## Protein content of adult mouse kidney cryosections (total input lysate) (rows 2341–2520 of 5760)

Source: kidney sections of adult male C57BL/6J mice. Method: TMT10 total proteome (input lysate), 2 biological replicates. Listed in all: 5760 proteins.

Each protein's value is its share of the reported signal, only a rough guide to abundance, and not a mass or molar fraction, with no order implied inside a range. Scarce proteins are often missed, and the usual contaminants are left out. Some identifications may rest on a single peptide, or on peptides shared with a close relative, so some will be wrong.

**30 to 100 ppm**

Abca1
Abcb1a
Adpgk
Adrm1b
Arhgap12
Arhgef11
Arhgef2
Arih1
Arl8b
Armh3
Atl2
Babam1
Braf
Brd2
Btf3l4
Casp8
Cbx5
Ccar2
Cd300lg
Cdk5
Cdk5rap3
Cpd
Cpsf7
Cstf1
Ctbp1
Cyp2d26
D3YX79 (Proteasome subunit alpha type)
Denr
Dhcr24
Dmac2l
Dnm2
Dtymk
Efr3a
Eif3j1
Enpp1
Erlin1
Exoc7
F6SVV1 (Protein Gm9493)
Fam162a
Fermt1
Fmn2
Gabpa
Ganc
Ghitm
Gls2
Gne
Grin2b
Gstt3
Gtf3c1
Gtpbp4
Gucy1a2
Hccs
Hdac1
Heatr5b
Hectd3
Hint1
Hnrnpdl
Hnrnph1
Hnrnph2
Hspb1
Iba57
Ighg2b
Ilvbl
Ipo9
Iws1
Kif3a
Kif3b
Klc1
Leo1
Lpp
Lsm14a
Ltn1
Man2c1
Map7d1
Mfn1
Mindy1
Mpdz
Mpp7
Mrc1
Mta2
Mtatp8
Nadsyn1
Nat8
Ndrg2
Ndufb3
Ndufs5
Nelfe
Nmt1
Nsun2
Nudt3
Nup153
Nxf1
Osbpl11
Oxa1l
Patj
Pck2
Pcmt1
Pdcd10
Pdcd11
Pdia5
Pdpr
Pex5
Phpt1
Phyhd1
Pkp2
Plcb4
Plcd1
Psmd7
Ptges2
Ptpn1
Ptpra
Pxmp2
Pxn
Qsox1
Rab27a
Ralb
Rasgrf1
Rbfox3
Rbm25
Rcc2
Reep6
Renbp
Ripor1
Rmdn1
Rpl22
Rsf1
Rwdd1
Rybp
Sbf2
Scamp2
Scfd1
Sec24b
Sec24d
Sema4b
Septin4
Serping1
Skp1
Slc15a2
Slc17a5
Slc25a25
Slc25a46
Slc25a51
Slc44a1
Slc5a11
Slc7a14
Slc7a7
Slc7a8
Slc9a1
Slc9a6
Slco2b1
Sptbn4
Srsf10
Stk38
Ston2
Strn
Tagln
Tango2
Tbrg4
Tes
Thap4
Tmx2
Togaram1
Top3b
Tpcn1
Trappc12
Trim34a
Trip4
Tspan8
U2af1
Ube2m
Ube4b
Ubr1
Uchl5
Urod
Vamp5
Washc4
Wdr20
Wdr47
Zc3h4
Zranb2